## Sus scrofa XP_003126145.1 peptidyl-prolyl cis-trans isomerase FKBP11

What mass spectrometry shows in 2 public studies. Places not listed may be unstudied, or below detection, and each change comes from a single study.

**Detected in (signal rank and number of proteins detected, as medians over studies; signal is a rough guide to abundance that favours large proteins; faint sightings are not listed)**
  maxillary alveolar bone; rank 220 of 430 (1 study)
  mandibular alveolar bone; rank 220 of 400 (1 study)
  muscle satellite cells; rank 610 of 2700 (1 study)